## Arabidopsis thaliana At2g02160 (Zinc finger CCCH domain-containing protein 17)

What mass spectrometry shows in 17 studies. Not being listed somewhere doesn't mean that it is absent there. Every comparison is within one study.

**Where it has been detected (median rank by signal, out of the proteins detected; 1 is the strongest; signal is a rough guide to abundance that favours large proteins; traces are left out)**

• cell suspension culture — no. 1800 of 4800 (1 study)
• cultured cells — no. 1400 of 2800 (1 study)
• whole plant — no. 3300 of 10000 (1 study)
• root — no. 2800 of 6400 (2 studies, 1300 to 4300)
• leaf — no. 2500 of 4300 (1 study)
• seedling — no. 2800 of 5400 (5 studies, 1900 to 3100)
• shoot — no. 2700 of 4800 (2 studies, 1500 to 4000)

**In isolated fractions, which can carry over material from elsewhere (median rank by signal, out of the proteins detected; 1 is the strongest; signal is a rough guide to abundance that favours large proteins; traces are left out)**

• cell suspension culture, soluble fraction — no. 990 of 6000 (1 study)

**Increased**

• phosphate vs phosphate-starved, in Arabidopsis thaliana suspension cell cultures: 1.8× (n=4)

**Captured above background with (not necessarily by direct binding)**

• GBPL3-TurboID-3HA pull-down vs wild-type control pull-down, in streptavidin pull-downs from biotin-treated 7-day-old Arabidopsis thaliana seedlings: quantified only in GBPL3 bait (n=2)
• GFP-AGO1 pull-down vs Col-0 (no GFP) control pull-down, both after 1 h at 37°C, in anti-GFP pull-downs from Arabidopsis thaliana seedlings: quantified only in GFP-AGO1 bait (n=4)
• ACINUS-TurboID vs TurboID-YFP control, in streptavidin pull-downs from 10-day-old Arabidopsis thaliana seedlings: 140× (n=3)
• ACINUSΔRSB-TurboID vs TurboID-YFP control, in streptavidin pull-downs from 10-day-old Arabidopsis thaliana seedlings: 71× (n=3)
• PININ-TurboID vs TurboID-YFP control, in streptavidin pull-downs from 10-day-old Arabidopsis thaliana seedlings: 54× (n=3)
• SR45-TurboID vs TurboID-YFP control, in streptavidin pull-downs from 10-day-old Arabidopsis thaliana seedlings: 33× (n=3)
• ACINUS ΔRSB-TurboID pull-down vs YFP-TurboID control, in streptavidin pull-downs from biotin-treated Arabidopsis thaliana seedlings expressing TurboID fusions: 18× (n=3)
• RSB-TurboID pull-down vs YFP-TurboID control, in streptavidin pull-downs from biotin-treated Arabidopsis thaliana seedlings expressing TurboID fusions: 14× (n=3)

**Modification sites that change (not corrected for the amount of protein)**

• K555 ubiquitination (K-ε-GG) (Q9ZUM0): dexamethasone (10 µM, 6 h, VND7 induction) vs mock, in VND7-VP16-GR line, in 10-day-old Arabidopsis thaliana seedlings: 2.3× higher (n=4)